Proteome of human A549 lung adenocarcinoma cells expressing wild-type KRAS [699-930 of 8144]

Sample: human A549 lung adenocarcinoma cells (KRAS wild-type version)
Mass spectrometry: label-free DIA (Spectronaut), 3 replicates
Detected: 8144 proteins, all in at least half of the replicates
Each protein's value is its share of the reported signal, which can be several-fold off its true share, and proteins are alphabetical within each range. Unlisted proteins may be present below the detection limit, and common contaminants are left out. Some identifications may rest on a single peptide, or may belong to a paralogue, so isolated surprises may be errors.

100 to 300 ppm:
gene	name
ABCE1	ATP-binding cassette sub-family E member 1
ABCF2	ATP-binding cassette sub-family F member 2
ACACA	Acetyl-CoA carboxylase 1
ACOT7	Cytosolic acyl coenzyme A thioester hydrolase
ACP1	Low molecular weight phosphotyrosine protein phosphatase
ACTR1A	Alpha-centractin
ACTR1B	Beta-centractin
ADH5	Alcohol dehydrogenase class-3
ADRM1	Proteasomal ubiquitin receptor ADRM1
ALCAM	CD166 antigen
ALDH7A1	Alpha-aminoadipic semialdehyde dehydrogenase
ALDH9A1	4-trimethylaminobutyraldehyde dehydrogenase
ALYREF	THO complex subunit 4
AP1M1	AP-1 complex subunit mu-1
AP2A1	AP-2 complex subunit alpha-1
AP2M1	AP-2 complex subunit mu
ARL1	ADP-ribosylation factor-like protein 1
ARL6IP1	ADP-ribosylation factor-like protein 6-interacting protein 1
ARPC1B	Actin-related protein 2/3 complex subunit 1B
ARPC5	Actin-related protein 2/3 complex subunit 5
ATP1B3	Sodium/potassium-transporting ATPase subunit beta-3
ATP5PO	ATP synthase peripheral stalk subunit OSCP, mitochondrial
ATP6V1A	V-type proton ATPase catalytic subunit A
BROX	BRO1 domain-containing protein BROX
BUB3	Mitotic checkpoint protein BUB3
C11orf98	Uncharacterized protein C11orf98
CAPNS2	Calpain small subunit 2
CASP8	Caspase-8
CAST	Calpastatin
CDK2	Cyclin-dependent kinase 2
CISD2	CDGSH iron-sulfur domain-containing protein 2
CLTA	Clathrin light chain A
CNOT1	CCR4-NOT transcription complex subunit 1
COPA	Coatomer subunit alpha
CSNK2B	Casein kinase II subunit beta
CTNNB1	Catenin beta-1
CYRIB	CYFIP-related Rac1 interactor B
DARS2	Aspartate--tRNA ligase, mitochondrial
DCTN2	Dynactin subunit 2
DDB1	DNA damage-binding protein 1
DDX1	ATP-dependent RNA helicase DDX1
DDX17	Probable ATP-dependent RNA helicase DDX17
DDX42	ATP-dependent RNA helicase DDX42
DDX46	Probable ATP-dependent RNA helicase DDX46
DECR1	2,4-dienoyl-CoA reductase [(3E)-enoyl-CoA-producing], mitochondrial
DEK	Protein DEK
DERL1	Derlin-1
DHX15	ATP-dependent RNA helicase DHX15
DLD	Dihydrolipoyl dehydrogenase, mitochondrial
DLST	Dihydrolipoyllysine-residue succinyltransferase component of 2-oxoglutarate dehydrogenase complex, mitochondrial
DNAJA1	DnaJ homolog subfamily A member 1
DNAJB1	DnaJ homolog subfamily B member 1
DNM1L	Dynamin-1-like protein
DPYSL3	Dihydropyrimidinase-related protein 3
DYNLL1	Dynein light chain 1, cytoplasmic
EGFR	Epidermal growth factor receptor
EHD1	EH domain-containing protein 1
EIF3E	Eukaryotic translation initiation factor 3 subunit E
EIF3H	Eukaryotic translation initiation factor 3 subunit H
EIF3J	Eukaryotic translation initiation factor 3 subunit J
EIF4A3	Eukaryotic initiation factor 4A-III
EIF4B	Eukaryotic translation initiation factor 4B
EIF4E	Eukaryotic translation initiation factor 4E
EIF4G2	Eukaryotic translation initiation factor 4 gamma 2
EIF5	Eukaryotic translation initiation factor 5
EPS8L2	Epidermal growth factor receptor kinase substrate 8-like protein 2
ERO1A	ERO1-like protein alpha
EWSR1	RNA-binding protein EWS
FAF2	FAS-associated factor 2
FARSB	Phenylalanine--tRNA ligase beta subunit
FDFT1	Squalene synthase
FDPS	Farnesyl pyrophosphate synthase
FEN1	Flap endonuclease 1
FH	Fumarate hydratase, mitochondrial
FKBP10	Peptidyl-prolyl cis-trans isomerase FKBP10
FLAD1	FAD synthase
FLII	Protein flightless-1 homolog
FSCN1	Fascin
G3BP2	Ras GTPase-activating protein-binding protein 2
GBF1	Golgi-specific brefeldin A-resistance guanine nucleotide exchange factor 1
GET3	ATPase GET3
GFM1	Elongation factor G, mitochondrial
GGH	Gamma-glutamyl hydrolase
GLS	Glutaminase kidney isoform, mitochondrial
GNG12	Guanine nucleotide-binding protein G(I)/G(S)/G(O) subunit gamma-12
GSS	Glutathione synthetase
GTF2I	General transcription factor II-I
H1-10	Histone H1.10
HDAC1	Histone deacetylase 1
HDGF	Hepatoma-derived growth factor
HEXA	Beta-hexosaminidase subunit alpha
HNRNPDL	Heterogeneous nuclear ribonucleoprotein D-like
HNRNPF	Heterogeneous nuclear ribonucleoprotein F
HNRNPL	Heterogeneous nuclear ribonucleoprotein L
HNRNPUL1	Heterogeneous nuclear ribonucleoprotein U-like protein 1
HPCAL1	Hippocalcin-like protein 1
HSD17B10	3-hydroxyacyl-CoA dehydrogenase type-2
HSD17B12	Very-long-chain 3-oxoacyl-CoA reductase
HSPA4L	Heat shock 70 kDa protein 4L
HSPBP1	Hsp70-binding protein 1
IARS2	Isoleucine--tRNA ligase, mitochondrial
IDE	Insulin-degrading enzyme
IER3IP1	Immediate early response 3-interacting protein 1
ITGAV	Integrin alpha-V
JMJD6	Bifunctional arginine demethylase and lysyl-hydroxylase JMJD6
KPNA1	Importin subunit alpha-5
KPNA3	Importin subunit alpha-4
KPNA6	Importin subunit alpha-7
LACTB2	Endoribonuclease LACTB2
LAMP1	Lysosome-associated membrane glycoprotein 1
LANCL1	Glutathione S-transferase LANCL1
LETM1	Mitochondrial proton/calcium exchanger protein
LZTFL1	Leucine zipper transcription factor-like protein 1
MACF1	
MAP1B	Microtubule-associated protein 1B
MAPK8	Mitogen-activated protein kinase 8
MPDU1	Mannose-P-dolichol utilization defect 1 protein
MTCH2	Mitochondrial carrier homolog 2
MTREX	Exosome RNA helicase MTR4
MYADM	Myeloid-associated differentiation marker
NDUFA13	NADH dehydrogenase [ubiquinone] 1 alpha subcomplex subunit 13
NDUFA9	NADH dehydrogenase [ubiquinone] 1 alpha subcomplex subunit 9, mitochondrial
NDUFS2	NADH dehydrogenase [ubiquinone] iron-sulfur protein 2, mitochondrial
NDUFS3	NADH dehydrogenase [ubiquinone] iron-sulfur protein 3, mitochondrial
NIBAN2	Protein Niban 2
NLN	Neurolysin, mitochondrial
NLRP13	NACHT, LRR and PYD domains-containing protein 13
NONO	Non-POU domain-containing octamer-binding protein
NOP58	Nucleolar protein 58
NPM3	Nucleoplasmin-3
NSDHL	Sterol-4-alpha-carboxylate 3-dehydrogenase, decarboxylating
PACSIN2	Protein kinase C and casein kinase substrate in neurons protein 2
PAIP1	Polyadenylate-binding protein-interacting protein 1
PALLD	Palladin
PARK7	Parkinson disease protein 7
PCBD1	Pterin-4-alpha-carbinolamine dehydratase
PDLIM7	PDZ and LIM domain protein 7
PEBP1	Phosphatidylethanolamine-binding protein 1
PEX1	Peroxisomal ATPase PEX1
PGAM5	Serine/threonine-protein phosphatase PGAM5, mitochondrial
PGM1	Phosphoglucomutase-1
PLAA	Phospholipase A-2-activating protein
PLD3	5'-3' exonuclease PLD3
PLIN3	Perilipin-3
POTEE	POTE ankyrin domain family member E
PPP1CA	Serine/threonine-protein phosphatase PP1-alpha catalytic subunit
PPP1CB	Serine/threonine-protein phosphatase PP1-beta catalytic subunit
PPP5C	Serine/threonine-protein phosphatase 5
PRDX4	Peroxiredoxin-4
PRDX5	Peroxiredoxin-5, mitochondrial
PRMT5	Protein arginine N-methyltransferase 5
PRPS2	Ribose-phosphate pyrophosphokinase 2
PSMA1	Proteasome subunit alpha type-1
PSMB2	Proteasome subunit beta type-2
PSMC3	26S proteasome regulatory subunit 6A
PSMC4	26S proteasome regulatory subunit 6B
PSMD1	26S proteasome non-ATPase regulatory subunit 1
PSMD14	26S proteasome non-ATPase regulatory subunit 14
PSMD2	26S proteasome non-ATPase regulatory subunit 2
PSMD7	26S proteasome non-ATPase regulatory subunit 7
PSMD8	26S proteasome non-ATPase regulatory subunit 8
PSME2	Proteasome activator complex subunit 2
PUF60	Poly(U)-binding-splicing factor PUF60
PYCR1	Pyrroline-5-carboxylate reductase 1, mitochondrial
PYGL	Glycogen phosphorylase, liver form
QARS1	Glutamine--tRNA ligase
RAB13	Ras-related protein Rab-13
RAB21	Ras-related protein Rab-21
RAB6B	Ras-related protein Rab-6B
RANBP2	E3 SUMO-protein ligase RanBP2
RCC2	Protein RCC2
RDH11	Retinol dehydrogenase 11
RIOX1	Ribosomal oxygenase 1
RPL37A	Large ribosomal subunit protein eL43
RPL39	Large ribosomal subunit protein eL39
RPS12	Small ribosomal subunit protein eS12
RRM1	Ribonucleoside-diphosphate reductase large subunit
RRP1	Ribosomal RNA processing protein 1 homolog A
RTCB	RNA-splicing ligase RtcB homolog
SAE1	SUMO-activating enzyme subunit 1
SCCPDH	Saccharopine dehydrogenase-like oxidoreductase
SDHA	Succinate dehydrogenase [ubiquinone] flavoprotein subunit, mitochondrial
SDHB	Succinate dehydrogenase [ubiquinone] iron-sulfur subunit, mitochondrial
SEC22B	Vesicle-trafficking protein SEC22b
SEC23IP	SEC23-interacting protein
SEC61A1	Protein transport protein Sec61 subunit alpha isoform 1
SERPINB6	Serpin B6
SF3A3	Splicing factor 3A subunit 3
SFN	14-3-3 protein sigma
SFPQ	Splicing factor, proline- and glutamine-rich
SH2D4A	SH2 domain-containing protein 4A
SLC25A12	Electrogenic aspartate/glutamate antiporter SLC25A12, mitochondrial
SLC25A13	Electrogenic aspartate/glutamate antiporter SLC25A13, mitochondrial
SMAD2	Mothers against decapentaplegic homolog 2
SNRNP200	U5 small nuclear ribonucleoprotein 200 kDa helicase
SNRPA1	U2 small nuclear ribonucleoprotein A'
SNRPD1	Small nuclear ribonucleoprotein Sm D1
SNRPE	Small nuclear ribonucleoprotein E
SRC	Proto-oncogene tyrosine-protein kinase Src
SRRM2	Serine/arginine repetitive matrix protein 2
SRSF3	Serine/arginine-rich splicing factor 3
STRAP	Serine-threonine kinase receptor-associated protein
SUCLG1	Succinate--CoA ligase [ADP/GDP-forming] subunit alpha, mitochondrial
SYNGR2	Synaptogyrin-2
TAGLN3	Transgelin-3
TARDBP	TAR DNA-binding protein 43
TARS3	Threonine--tRNA ligase 2, cytoplasmic
TBCB	Tubulin-folding cofactor B
TCOF1	Treacle protein
TECR	Very-long-chain enoyl-CoA reductase
TMED9	Transmembrane emp24 domain-containing protein 9
TNKS1BP1	182 kDa tankyrase-1-binding protein
TNS3	Tensin-3
TOMM70	Mitochondrial import receptor subunit TOM70
TOPBP1	DNA topoisomerase 2-binding protein 1
TPR	Nucleoprotein TPR
TRAF2	TNF receptor-associated factor 2
TRIM25	E3 ubiquitin/ISG15 ligase TRIM25
TSN	Translin
TSR1	Pre-rRNA-processing protein TSR1 homolog
TWF1	Twinfilin-1
TXNDC5	Thioredoxin domain-containing protein 5
UBE2K	Ubiquitin-conjugating enzyme E2 K
UQCRC1	Cytochrome b-c1 complex subunit 1, mitochondrial
UQCRFS1	Cytochrome b-c1 complex subunit Rieske, mitochondrial
USP9X	Ubiquitin carboxyl-terminal hydrolase 9X
VBP1	Prefoldin subunit 3
VPS35	Vacuolar protein sorting-associated protein 35
VTA1	Vacuolar protein sorting-associated protein VTA1 homolog
WDR81	WD repeat-containing protein 81
XPOT	Exportin-T
YES1	Tyrosine-protein kinase Yes